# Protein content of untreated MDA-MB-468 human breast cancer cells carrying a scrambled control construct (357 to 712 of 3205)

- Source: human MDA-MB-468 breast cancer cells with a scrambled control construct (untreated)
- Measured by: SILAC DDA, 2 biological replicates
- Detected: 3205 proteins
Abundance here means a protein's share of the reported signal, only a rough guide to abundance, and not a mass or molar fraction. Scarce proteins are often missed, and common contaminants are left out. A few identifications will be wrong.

rank	gene	description	share (%)
357	MYL12B/MYL12A/MYL9	Myosin regulatory light chain 12B	0.049
358	NAMPT	Nicotinamide phosphoribosyltransferase	0.049
359	RPL8	Large ribosomal subunit protein uL2	0.049
360	CDV3	Protein CDV3 homolog	0.049
361	SSRP1	FACT complex subunit SSRP1	0.049
362	PSMA6	Proteasome subunit alpha type-6	0.049
363	ANXA7	Annexin A7	0.049
364	CKMT1A	Creatine kinase U-type, mitochondrial	0.049
365	SPTBN1	Spectrin beta chain, non-erythrocytic 1	0.049
366	H2AC6/H2AC25/H2AC4	Histone H2A type 1-C	0.049
367	SF3B2	Splicing factor 3B subunit 2	0.048
368	EIF4A2	Eukaryotic initiation factor 4A-II	0.048
369	KHDRBS1	KH domain-containing, RNA-binding, signal transduction-associated protein 1	0.048
370	SF3B3	Splicing factor 3B subunit 3	0.048
371	PSMC2	26S proteasome regulatory subunit 7	0.048
372	SRI	Sorcin	0.047
373	PRDX4	Peroxiredoxin-4	0.047
374	TECR	Very-long-chain enoyl-CoA reductase	0.047
375	BCAP31	B-cell receptor-associated protein 31	0.047
376	RUVBL2	RuvB-like 2	0.047
377	RPL13A	Large ribosomal subunit protein uL13	0.047
378	LONP1	Lon protease homolog, mitochondrial	0.047
379	UQCRC1	Cytochrome b-c1 complex subunit 1, mitochondrial	0.047
380	PDCD5	Programmed cell death protein 5	0.046
381	NUMA1	Nuclear mitotic apparatus protein 1	0.046
382	SNRNP200	U5 small nuclear ribonucleoprotein 200 kDa helicase	0.046
383	PGM1	Phosphoglucomutase-1	0.046
384	RAB7A	Ras-related protein Rab-7a	0.046
385	RPL17	Large ribosomal subunit protein uL22	0.046
386	SEPTIN7	Septin-7	0.046
387	IMPDH2	Inosine-5'-monophosphate dehydrogenase 2	0.046
388	TBCA	Tubulin-specific chaperone A	0.046
389	PRPF19	Pre-mRNA-processing factor 19	0.046
390	ALDH7A1	Alpha-aminoadipic semialdehyde dehydrogenase	0.046
391	U2AF2	Splicing factor U2AF 65 kDa subunit	0.045
392	SSB	Lupus La protein	0.045
393	MAP4	Microtubule-associated protein 4	0.045
394	DDOST	Dolichyl-diphosphooligosaccharide--protein glycosyltransferase 48 kDa subunit	0.045
395	HMGB2	High mobility group protein B2	0.045
396	CTSB	Cathepsin B	0.045
397	CTTN	Src substrate cortactin	0.044
398	AIFM1	Apoptosis-inducing factor 1, mitochondrial	0.044
399	VAPA	Vesicle-associated membrane protein-associated protein A	0.044
400	HNRNPH3	Heterogeneous nuclear ribonucleoprotein H3	0.044
401	ETFA	Electron transfer flavoprotein subunit alpha, mitochondrial	0.044
402	CTPS1	CTP synthase 1	0.044
403	LMAN2	Vesicular integral-membrane protein VIP36	0.043
404	YWHAG	14-3-3 protein gamma	0.043
405	TRAP1	Heat shock protein 75 kDa, mitochondrial	0.043
406	TMPO	Lamina-associated polypeptide 2, isoforms beta/gamma	0.043
407	RPL21	Large ribosomal subunit protein eL21	0.043
408	H2AZ2/H2AZ1	Histone H2A.V	0.043
409	TFRC	Transferrin receptor protein 1	0.043
410	DDX21	Nucleolar RNA helicase 2	0.043
411	ECH1	Delta(3,5)-Delta(2,4)-dienoyl-CoA isomerase, mitochondrial	0.043
412	GOT1	Aspartate aminotransferase, cytoplasmic	0.043
413	PYGB	Glycogen phosphorylase, brain form	0.042
414	CAPZA1	F-actin-capping protein subunit alpha-1	0.042
415	CORO1B	Coronin-1B	0.042
416	ACO2	Aconitate hydratase, mitochondrial	0.042
417	CAPZB	F-actin-capping protein subunit beta	0.042
418	G3BP1	Ras GTPase-activating protein-binding protein 1	0.042
419	PSPH	Phosphoserine phosphatase	0.041
420	LRRC59	Leucine-rich repeat-containing protein 59	0.041
421	ATP2A2	Sarcoplasmic/endoplasmic reticulum calcium ATPase 2	0.041
422	GATD3	Glutamine amidotransferase class 1 domain containing 3	0.041
423	CAT	Catalase	0.041
424	PGLS	6-phosphogluconolactonase	0.041
425	PSMB2	Proteasome subunit beta type-2	0.041
426	CTNNB1	Catenin beta-1	0.041
427	EIF6	Eukaryotic translation initiation factor 6	0.041
428	PC	Pyruvate carboxylase, mitochondrial	0.041
429	RPL10A	Large ribosomal subunit protein uL1	0.04
430	APRT	Adenine phosphoribosyltransferase	0.04
431	KHSRP	Far upstream element-binding protein 2	0.04
432	ST13/ST13P5/ST13P4	Hsc70-interacting protein	0.04
433	HADH	Hydroxyacyl-coenzyme A dehydrogenase, mitochondrial	0.04
434	SUB1	Activated RNA polymerase II transcriptional coactivator p15	0.04
435	DNM2	Dynamin-2	0.04
436	RPL27A	Large ribosomal subunit protein uL15	0.04
437	CNN2	Calponin-2	0.04
438	TRIM4	E3 ubiquitin-protein ligase TRIM4	0.04
439	TXNDC5	Thioredoxin domain-containing protein 5	0.04
440	NUDC	Nuclear migration protein nudC	0.039
441	RAB6A	Ras-related protein Rab-6A	0.039
442	PSMC3	26S proteasome regulatory subunit 6A	0.039
443	GTF2I	General transcription factor II-I	0.039
444	KCTD12	BTB/POZ domain-containing protein KCTD12	0.039
445	CYCS	Cytochrome c	0.039
446	ATP5PO	ATP synthase peripheral stalk subunit OSCP, mitochondrial	0.039
447	CAPNS1	Calpain small subunit 1	0.039
448	MAT2A	S-adenosylmethionine synthase isoform type-2	0.039
449	ASNS	Asparagine synthetase [glutamine-hydrolyzing]	0.039
450	RPS24	Small ribosomal subunit protein eS24	0.039
451	GCN1	Stalled ribosome sensor GCN1	0.039
452	PSMD11	26S proteasome non-ATPase regulatory subunit 11	0.039
453	RPL28	Large ribosomal subunit protein eL28	0.039
454	DDB1	DNA damage-binding protein 1	0.039
455	HLA-C	HLA class I histocompatibility antigen, C alpha chain	0.038
456	ERH	Enhancer of rudimentary homolog	0.038
457	UGP2	UTP--glucose-1-phosphate uridylyltransferase	0.038
458	EIF3L	Eukaryotic translation initiation factor 3 subunit L	0.038
459	PSMC5	26S proteasome regulatory subunit 8	0.038
460	SARS1	Serine--tRNA ligase, cytoplasmic	0.038
461	RPS27	Small ribosomal subunit protein eS27	0.037
462	RAC1/RAC3	Ras-related C3 botulinum toxin substrate 1	0.037
463	NASP	Nuclear autoantigenic sperm protein	0.037
464	RNH1	Ribonuclease inhibitor	0.037
465	NHERF1	Na(+)/H(+) exchange regulatory cofactor NHE-RF1	0.037
466	SRSF1	Serine/arginine-rich splicing factor 1	0.037
467	UQCRC2	Cytochrome b-c1 complex subunit 2, mitochondrial	0.037
468	GLUD1	Glutamate dehydrogenase 1, mitochondrial	0.037
469	RPS25	Small ribosomal subunit protein eS25	0.037
470	COPB1	Coatomer subunit beta	0.037
471	ATP1B3	Sodium/potassium-transporting ATPase subunit beta-3	0.037
472	EIF3C/EIF3CL	Eukaryotic translation initiation factor 3 subunit C	0.036
473	NACA	Nascent polypeptide-associated complex subunit alpha, muscle-specific form	0.036
474	RPS26/RPS26P11	Small ribosomal subunit protein eS26	0.036
475	ANP32B	Acidic leucine-rich nuclear phosphoprotein 32 family member B	0.036
476	NUTF2	Nuclear transport factor 2	0.036
477	RAB1A	Ras-related protein Rab-1A	0.036
478	YWHAH	14-3-3 protein eta	0.036
479	ERP29	Endoplasmic reticulum resident protein 29	0.036
480	PUF60	Poly(U)-binding-splicing factor PUF60	0.036
481	SF3A1	Splicing factor 3A subunit 1	0.036
482	DPP3	Dipeptidyl peptidase 3	0.035
483	COPB2	Coatomer subunit beta'	0.035
484	SRSF7	Serine/arginine-rich splicing factor 7	0.035
485	EPB41L2	Band 4.1-like protein 2	0.035
486	UBE2L3	Ubiquitin-conjugating enzyme E2 L3	0.034
487	DDX1	ATP-dependent RNA helicase DDX1	0.034
488	RNPEP	Aminopeptidase B	0.034
489	COX5A	Cytochrome c oxidase subunit 5A, mitochondrial	0.034
490	ALYREF	THO complex subunit 4	0.034
491	EIF3G	Eukaryotic translation initiation factor 3 subunit G	0.034
492	ANXA3	Annexin A3	0.034
493	PSMB5	Proteasome subunit beta type-5	0.034
494	GNB1	Guanine nucleotide-binding protein G(I)/G(S)/G(T) subunit beta-1	0.034
495	PSMC6	26S proteasome regulatory subunit 10B	0.034
496	SULT1A1/SULT1A2	Sulfotransferase 1A1	0.034
497	EIF2S1	Eukaryotic translation initiation factor 2 subunit 1	0.034
498	TUBB6	Tubulin beta-6 chain	0.034
499	UBA2	SUMO-activating enzyme subunit 2	0.034
500	UPF1	Regulator of nonsense transcripts 1	0.034
501	EFTUD2	116 kDa U5 small nuclear ribonucleoprotein component	0.034
502	RTCB	RNA-splicing ligase RtcB homolog	0.034
503	RPL14	Large ribosomal subunit protein eL14	0.033
504	LGALS3BP	Galectin-3-binding protein	0.033
505	B4DLN1	Mitochondrial dicarboxylate carrier	0.033
506	MYH10	Myosin-10	0.033
507	ANP32A	Acidic leucine-rich nuclear phosphoprotein 32 family member A	0.033
508	SNRPD2	Small nuclear ribonucleoprotein Sm D2	0.033
509	PSMC4	26S proteasome regulatory subunit 6B	0.033
510	CBS	Cystathionine beta-synthase	0.033
511	PPIF	Peptidyl-prolyl cis-trans isomerase F, mitochondrial	0.032
512	RBBP4	Histone-binding protein RBBP4	0.032
513	SUMO2	Small ubiquitin-related modifier 2	0.032
514	PLIN3	Perilipin-3	0.032
515	CTNND1	Catenin delta-1	0.032
516	PCK2	Phosphoenolpyruvate carboxykinase [GTP], mitochondrial	0.032
517	USP5	Ubiquitin carboxyl-terminal hydrolase 5	0.032
518	RPL19	Large ribosomal subunit protein eL19	0.032
519	PRPF8	Pre-mRNA-processing-splicing factor 8	0.032
520	ETFB	Electron transfer flavoprotein subunit beta	0.032
521	PSMD7	26S proteasome non-ATPase regulatory subunit 7	0.031
522	COX4I1	Cytochrome c oxidase subunit 4 isoform 1, mitochondrial	0.031
523	DPYSL5	Dihydropyrimidinase-related protein 5	0.031
524	SELENBP1	Methanethiol oxidase	0.031
525	GSTK1	Glutathione S-transferase kappa 1	0.031
526	RPL38	Large ribosomal subunit protein eL38	0.031
527	RPL18A	Large ribosomal subunit protein eL20	0.031
528	SEC61A1	Protein transport protein Sec61 subunit alpha isoform 1	0.031
529	HDLBP	Vigilin	0.031
530	EEF1B2	Elongation factor 1-beta	0.031
531	SNRPD1	Small nuclear ribonucleoprotein Sm D1	0.031
532	GSTO1	Glutathione S-transferase omega-1	0.03
533	ESD	S-formylglutathione hydrolase	0.03
534	LARS1	Leucine--tRNA ligase, cytoplasmic	0.03
535	CAPN1	Calpain-1 catalytic subunit	0.03
536	EIF4G2	Eukaryotic translation initiation factor 4 gamma 2	0.03
537	RPL31	Large ribosomal subunit protein eL31	0.03
538	TPD52L2	Tumor protein D54	0.03
539	ELAVL1	ELAV-like protein 1	0.03
540	RPL22	Large ribosomal subunit protein eL22	0.03
541	RPL24	Large ribosomal subunit protein eL24	0.03
542	MT-CO2	Cytochrome c oxidase subunit 2	0.03
543	RCC1	Regulator of chromosome condensation	0.03
544	RPS23	Small ribosomal subunit protein uS12	0.03
545	ATP5PB	ATP synthase peripheral stalk subunit b, mitochondrial	0.03
546	BTF3L4	Transcription factor BTF3 homolog 4	0.03
547	SNRPF	Small nuclear ribonucleoprotein F	0.029
548	ANXA11	Annexin A11	0.029
549	MARCKS	Myristoylated alanine-rich C-kinase substrate	0.029
550	H2AX/H2AC1	Histone H2AX	0.029
551	SSBP1	Single-stranded DNA-binding protein, mitochondrial	0.029
552	DLAT	Dihydrolipoyllysine-residue acetyltransferase component of pyruvate dehydrogenase complex, mitochondrial	0.029
553	DYNLL1	Dynein light chain 1, cytoplasmic	0.029
554	PRMT1	Protein arginine N-methyltransferase 1	0.029
555	HSD17B4	Peroxisomal multifunctional enzyme type 2	0.029
556	ESYT1	Extended synaptotagmin-1	0.029
557	PSMB3	Proteasome subunit beta type-3	0.029
558	PSMA3	Proteasome subunit alpha type-3	0.029
559	OTUB1	Ubiquitin thioesterase OTUB1	0.029
560	EIF4A3	Eukaryotic initiation factor 4A-III	0.029
561	RBM14	RNA-binding protein 14	0.029
562	HNRNPDL	Heterogeneous nuclear ribonucleoprotein D-like	0.029
563	SNRPD3	Small nuclear ribonucleoprotein Sm D3	0.029
564	IFI30	Gamma-interferon-inducible lysosomal thiol reductase	0.029
565	RPS28	Small ribosomal subunit protein eS28	0.029
566	HMGB3	High mobility group protein B3	0.028
567	FSCN1	Fascin	0.028
568	IPO7	Importin-7	0.028
569	TPM4	Tropomyosin alpha-4 chain	0.028
570	VPS35	Vacuolar protein sorting-associated protein 35	0.028
571	LMNB2	Lamin-B2	0.028
572	MYO6	Unconventional myosin-VI	0.028
573	SRSF6	Serine/arginine-rich splicing factor 6	0.028
574	ARPC1B	Actin-related protein 2/3 complex subunit 1B	0.028
575	SAR1A	Small COPII coat GTPase SAR1A	0.028
576	PCMT1	Protein-L-isoaspartate(D-aspartate) O-methyltransferase	0.027
577	UBE2N	Ubiquitin-conjugating enzyme E2 N	0.027
578	VDAC3	Non-selective voltage-gated ion channel VDAC3	0.027
579	FBL	rRNA 2'-O-methyltransferase fibrillarin	0.027
580	PSMB4	Proteasome subunit beta type-4	0.027
581	RAVER1	Ribonucleoprotein PTB-binding 1	0.027
582	EPHX1	Epoxide hydrolase 1	0.027
583	KPNA2	Importin subunit alpha-1	0.026
584	PDHB	Pyruvate dehydrogenase E1 component subunit beta, mitochondrial	0.026
585	SNCG	Gamma-synuclein	0.026
586	ARCN1	Coatomer subunit delta	0.026
587	ALDH9A1	4-trimethylaminobutyraldehyde dehydrogenase	0.026
588	EIF3E	Eukaryotic translation initiation factor 3 subunit E	0.026
589	U2AF1	Splicing factor U2AF 35 kDa subunit	0.026
590	TXNRD1	Thioredoxin reductase 1, cytoplasmic	0.026
591	ADK	Adenosine kinase	0.026
592	SRSF2	Serine/arginine-rich splicing factor 2	0.026
593	TUBA1C	Tubulin alpha-1C chain	0.025
594	RPL36	Large ribosomal subunit protein eL36	0.025
595	PSMD3	26S proteasome non-ATPase regulatory subunit 3	0.025
596	CAPRIN1	Caprin-1	0.025
597	APC	Adenomatous polyposis coli protein	0.025
598	PAFAH1B3	Platelet-activating factor acetylhydrolase IB subunit alpha1	0.025
599	RPL26	Large ribosomal subunit protein uL24	0.025
600	TARDBP	TAR DNA-binding protein 43	0.025
601	OGDH	2-oxoglutarate dehydrogenase complex component E1	0.025
602	CMPK1	UMP-CMP kinase	0.025
603	ABCE1	ATP-binding cassette sub-family E member 1	0.025
604	TNPO1	Transportin-1	0.025
605	RPL35	Large ribosomal subunit protein uL29	0.025
606	POR	NADPH--cytochrome P450 reductase	0.025
607	HSP90AB2P	Putative heat shock protein HSP 90-beta 2	0.025
608	SLC44A2	Choline transporter-like protein 2	0.025
609	DBN1	Drebrin	0.025
610	EIF4H	Eukaryotic translation initiation factor 4H	0.025
611	DNASE2	Deoxyribonuclease-2-alpha	0.025
612	PDCD6IP	Programmed cell death 6-interacting protein	0.025
613	DDX19A	ATP-dependent RNA helicase DDX19A	0.024
614	EIF4B	Eukaryotic translation initiation factor 4B	0.024
615	LXN	Latexin	0.024
616	FDPS	Farnesyl pyrophosphate synthase	0.024
617	PRPS2	Ribose-phosphate pyrophosphokinase 2	0.024
618	KPNA4	Importin subunit alpha-3	0.024
619	CDK1	Cyclin-dependent kinase 1	0.024
620	TACSTD2	Tumor-associated calcium signal transducer 2	0.024
621	MCM7	DNA replication licensing factor MCM7	0.024
622	TRA2B	Transformer-2 protein homolog beta	0.024
623	PAFAH1B2	Platelet-activating factor acetylhydrolase IB subunit alpha2	0.024
624	IGF2BP3	Insulin-like growth factor 2 mRNA-binding protein 3	0.024
625	MCM6	DNA replication licensing factor MCM6	0.024
626	CAPN2	Calpain-2 catalytic subunit	0.024
627	MYBBP1A	Myb-binding protein 1A	0.023
628	CDC42	Cell division control protein 42 homolog	0.023
629	TNKS1BP1	182 kDa tankyrase-1-binding protein	0.023
630	FKBP1A	Peptidyl-prolyl cis-trans isomerase FKBP1A	0.023
631	DSTN	Destrin	0.023
632	STRAP	Serine-threonine kinase receptor-associated protein	0.023
633	MCM2	DNA replication licensing factor MCM2	0.023
634	SSR4	Translocon-associated protein subunit delta	0.023
635	SEC24C	Protein transport protein Sec24C	0.023
636	CALU	Calumenin	0.023
637	PSMD14	26S proteasome non-ATPase regulatory subunit 14	0.023
638	DEK	Protein DEK	0.023
639	SMS	Spermine synthase	0.023
640	SLC1A5	Neutral amino acid transporter B(0)	0.023
641	SLIRP	SRA stem-loop-interacting RNA-binding protein, mitochondrial	0.023
642	ACAT2	Acetyl-CoA acetyltransferase, cytosolic	0.023
643	LTA4H	Leukotriene A-4 hydrolase	0.022
644	GSPT1	Eukaryotic peptide chain release factor GTP-binding subunit ERF3A	0.022
645	ALDH18A1	Delta-1-pyrroline-5-carboxylate synthase	0.022
646	CCAR2	Cell cycle and apoptosis regulator protein 2	0.022
647	ANP32E	Acidic leucine-rich nuclear phosphoprotein 32 family member E	0.022
648	DDX6	Probable ATP-dependent RNA helicase DDX6	0.022
649	SNRNP70	U1 small nuclear ribonucleoprotein 70 kDa	0.022
650	ATP5PD	ATP synthase peripheral stalk subunit d, mitochondrial	0.022
651	OLA1	Obg-like ATPase 1	0.022
652	LAP3	Cytosol aminopeptidase	0.022
653	PIN1	Peptidyl-prolyl cis-trans isomerase NIMA-interacting 1	0.022
654	PPP2CA	Serine/threonine-protein phosphatase 2A catalytic subunit alpha isoform	0.022
655	TBRG4	FAST kinase domain-containing protein 4	0.022
656	PRMT5	Protein arginine N-methyltransferase 5	0.022
657	SNRPB/SNRPN	Small nuclear ribonucleoprotein-associated proteins B and B'	0.022
658	PPT1	Palmitoyl-protein thioesterase 1	0.022
659	SOD2	Superoxide dismutase [Mn], mitochondrial	0.022
660	ACTR1A	Alpha-centractin	0.022
661	DNAJA2	DnaJ homolog subfamily A member 2	0.022
662	CNN3	Calponin-3	0.022
663	FRYL	Protein furry homolog-like	0.022
664	PSMD13	26S proteasome non-ATPase regulatory subunit 13	0.021
665	IARS2	Isoleucine--tRNA ligase, mitochondrial	0.021
666	EIF3D	Eukaryotic translation initiation factor 3 subunit D	0.021
667	SDHB	Succinate dehydrogenase [ubiquinone] iron-sulfur subunit, mitochondrial	0.021
668	CNDP2	Cytosolic non-specific dipeptidase	0.021
669	ACOX1	Peroxisomal acyl-coenzyme A oxidase 1	0.021
670	MACROH2A1	Core histone macro-H2A.1	0.021
671	PSMB6	Proteasome subunit beta type-6	0.021
672	DDT/DDTL	D-dopachrome decarboxylase	0.021
673	TMEM205	Transmembrane protein 205	0.021
674	ACTR2	Actin-related protein 2	0.021
675	ADH5	Alcohol dehydrogenase class-3	0.021
676	CARS1	Cysteine--tRNA ligase, cytoplasmic	0.021
677	UFM1	Ubiquitin-fold modifier 1	0.021
678	RAB11B/RAB11A	Ras-related protein Rab-11B	0.021
679	SNRPE	Small nuclear ribonucleoprotein E	0.021
680	THRAP3	Thyroid hormone receptor-associated protein 3	0.021
681	S100A14	Protein S100-A14	0.021
682	API5	Apoptosis inhibitor 5	0.021
683	RAB1B	Ras-related protein Rab-1B	0.021
684	EPCAM	Epithelial cell adhesion molecule	0.021
685	EIF2A	Eukaryotic translation initiation factor 2A	0.021
686	YTHDF3	YTH domain-containing family protein 3	0.021
687	LYPLA2	Acyl-protein thioesterase 2	0.021
688	SF3A3	Splicing factor 3A subunit 3	0.021
689	PSMC1	26S proteasome regulatory subunit 4	0.021
690	FEN1	Flap endonuclease 1	0.02
691	DDX39A	ATP-dependent RNA helicase DDX39A	0.02
692	TOMM40	Mitochondrial import receptor subunit TOM40 homolog	0.02
693	RAD23B	UV excision repair protein RAD23 homolog B	0.02
694	MTCH2	Mitochondrial carrier homolog 2	0.02
695	MCM3	DNA replication licensing factor MCM3	0.02
696	TOMM70	Mitochondrial import receptor subunit TOM70	0.02
697	KIF5B	Kinesin-1 heavy chain	0.02
698	CYC1	Cytochrome c1, heme protein, mitochondrial	0.02
699	SFXN1	Sideroflexin-1	0.02
700	DBNL	Drebrin-like protein	0.02
701	SNU13	NHP2-like protein 1	0.02
702	RPL34	Large ribosomal subunit protein eL34	0.02
703	B2M	Beta-2-microglobulin	0.02
704	PSMD12	26S proteasome non-ATPase regulatory subunit 12	0.02
705	LGALS3	Galectin-3	0.02
706	EEF1E1	Eukaryotic translation elongation factor 1 epsilon-1	0.02
707	ANXA6	Annexin A6	0.02
708	HNRNPA0	Heterogeneous nuclear ribonucleoprotein A0	0.02
709	COX6B1	Cytochrome c oxidase subunit 6B1	0.02
710	PABPC4	Polyadenylate-binding protein 4	0.02
711	PFKL	ATP-dependent 6-phosphofructokinase, liver type	0.02
712	RBM3	RNA-binding protein 3	0.02